**Mus musculus Kat2b, Histone acetyltransferase KAT2B [Q9JHD1]**

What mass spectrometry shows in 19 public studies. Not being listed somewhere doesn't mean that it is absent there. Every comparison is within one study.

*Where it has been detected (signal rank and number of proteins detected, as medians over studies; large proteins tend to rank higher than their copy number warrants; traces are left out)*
  Th17 cells	rank 2200 of 6000 (1 study)
  intestinal epithelial cells	rank 3200 of 7300 (1 study)
  MIN6 cells	rank 3500 of 8300 (1 study)
  cultured microglia	rank 3300 of 7000 (1 study)
  retina	rank 4200 of 7300 (1 study)
  embryonic stem cells	rank 4700 of 7200 (3 studies, 3100 to 5500)
  kidney	rank 5800 of 11000 (1 study)
  liver	rank 5400 of 9200 (2 studies, 5200 to 5700)
  lung fibroblasts	rank 4900 of 7100 (1 study)
  glomeruli	rank 5900 of 9700 (1 study)
  brain	rank 6700 of 11000 (1 study)

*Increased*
  primary hepatocytes isolated from mouse liver, cultured | Lrrc58 siRNA A vs scramble siRNA | 1.9× (n=5)
  primary hepatocytes isolated from mouse liver, cultured | Lrrc58 siRNA B vs scramble siRNA | 1.3× (n=5)

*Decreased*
  membrane fraction of bone marrow cells from INR leukemic mice co-cultured with bone marrow endothelial cells | Compound 27 Elovl1 inhibitor (7 days) vs vehicle | 2.6× (n=3)
  quiescent primary lung fibroblasts from mice, grown to confluence in culture | 450 mOsm/l medium vs 350 mOsm/l control, both at 37 °C | 1.6× (n=2)
  cultured primary mouse mast cells | IgE and IL-4 vs untreated | 2.4× (n=4)
  cultured primary mouse mast cells | IL-4 and IL-33 vs untreated | 2.2× (n=4)
  cultured primary mouse mast cells | IgE, IL-4 and IL-33 vs untreated | 2.7× (n=4)

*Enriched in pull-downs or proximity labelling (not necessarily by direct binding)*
  nuclear extracts of mouse embryonic stem cells incubated with beads | Klf2 pull-down vs control pull-down | 2.1× (n=2, technical repeats)
  immunoprecipitates from liver nuclear extracts of mice | anti-PER2 immunoprecipitation vs IgG control, wild-type extract | 2.1× (n=2)

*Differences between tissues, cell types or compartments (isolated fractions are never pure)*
  Mus musculus | GFP-positive interneurons vs GFP-negative cells, both sham | 2.6× higher (n=6)
  mouse neural stem cells | nucleus vs whole cell input | 3× higher (n=4)

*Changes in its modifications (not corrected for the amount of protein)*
  S9 phosphorylation (Q9JHD1): mouse Ba/F3 pro-B cells expressing JAK2 V617F | MEK inhibitor vs DMSO | 3.3× higher (n=4)